# CHMP6, Charged multivesicular body protein 6, Chlorocebus sabaeus [A0A0D9S4E6]

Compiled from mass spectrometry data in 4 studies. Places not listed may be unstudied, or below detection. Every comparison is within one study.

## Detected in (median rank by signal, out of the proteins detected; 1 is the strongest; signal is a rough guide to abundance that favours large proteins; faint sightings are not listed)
• Vero E6 cells (Chlorocebus sabaeus with Severe acute respiratory syndrome coronavirus 2) | #1500 of 4300 (3 studies, 1100 to 2200)
• Vero E6 cells | #2400 of 5100 (2 studies)
• COS-7 cells | #3000 of 7900 (1 study)